**Crk-like protein (CRKL), Macaca mulatta**

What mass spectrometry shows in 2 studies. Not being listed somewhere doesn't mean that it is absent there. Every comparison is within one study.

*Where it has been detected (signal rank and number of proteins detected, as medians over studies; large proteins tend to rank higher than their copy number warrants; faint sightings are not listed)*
skin of back — #830 of 5300 (1 study)
thymus — #1300 of 6800 (1 study)
hypothalamus — #1300 of 6100 (1 study)
fallopian tube — #1400 of 6400 (1 study)
hippocampus — #1400 of 5800 (1 study)
spleen — #1500 of 6400 (1 study)
superior temporal gyrus — #1500 of 6000 (1 study)
supramarginal gyrus — #1500 of 6200 (1 study)
cecum — #1700 of 6500 (1 study)
uterus — #1400 of 4800 (1 study)
carotid artery — #1500 of 4500 (1 study)
skeletal muscle — #1000 of 2000 (1 study)
frontal pole — #1800 of 6000 (1 study)
aortic arch — #1700 of 4800 (1 study)
stomach — #2000 of 6600 (1 study)
adrenal gland — #2100 of 7100 (1 study)
thyroid gland — #1800 of 5000 (1 study)
ovary — #1700 of 4400 (1 study)
duodenum — #2000 of 5900 (1 study)
facial skin — #1600 of 3400 (1 study)
kidney — #2200 of 5900 (1 study)
pituitary gland — #2500 of 7200 (1 study)
femoral vein — #1700 of 3300 (1 study)
femoral artery — #1700 of 3500 (1 study)
lung — #2500 of 6200 (1 study)
liver — #2300 of 4900 (1 study)
pancreas — #2700 of 5300 (1 study)
ileocecum — #2700 of 5300 (1 study)
heart — #2200 of 3300 (1 study)

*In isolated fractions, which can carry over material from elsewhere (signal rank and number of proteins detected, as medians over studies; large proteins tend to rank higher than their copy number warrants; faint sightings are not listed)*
prefrontal cortex, heat-stable fraction — #340 of 1200 (1 study)